## spo0A (Stage 0 sporulation protein A homolog) in Clostridioides difficile

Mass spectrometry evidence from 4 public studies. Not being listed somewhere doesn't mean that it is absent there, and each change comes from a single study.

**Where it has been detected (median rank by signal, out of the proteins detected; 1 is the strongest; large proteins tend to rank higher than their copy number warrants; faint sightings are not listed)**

* spores [rank 170 of 1100 (1 study)]
* cultured cells (Clostridioides difficile with Agathobacter rectalis) [rank 230 of 1700 (1 study)]
* cultured cells [rank 220 of 1600 (3 studies, 160 to 350)]